Title: Gibberellin-regulated protein 27 (GASA27) in Glycine max [A0A0R0FHN7]

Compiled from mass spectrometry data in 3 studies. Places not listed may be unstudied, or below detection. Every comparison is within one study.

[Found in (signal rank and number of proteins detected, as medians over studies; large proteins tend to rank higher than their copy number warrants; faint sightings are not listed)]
  seed [#180 of 3500 (1 study)]
  alternative protein food [#250 of 4300 (1 study)]
  miso (microbial community with Glycine max) [#190 of 1200 (1 study)]
  tempeh (microbial community with Glycine max) [#220 of 1100 (1 study)]